**RRP41 – Exosome complex component RRP41 homolog, Arabidopsis thaliana**

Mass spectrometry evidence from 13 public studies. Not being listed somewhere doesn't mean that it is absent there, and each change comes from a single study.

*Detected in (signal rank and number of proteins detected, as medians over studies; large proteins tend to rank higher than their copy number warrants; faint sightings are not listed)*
cultured cells | no. 1900 of 3500 (3 studies, 1600 to 2700)
seed | no. 3900 of 7800 (1 study)
whole plant | no. 4100 of 8500 (2 studies)
seedling | no. 3700 of 6000 (6 studies, 1300 to 4600)

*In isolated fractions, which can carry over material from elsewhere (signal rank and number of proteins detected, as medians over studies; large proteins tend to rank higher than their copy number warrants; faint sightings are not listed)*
cell suspension culture, soluble fraction | no. 1600 of 6000 (1 study)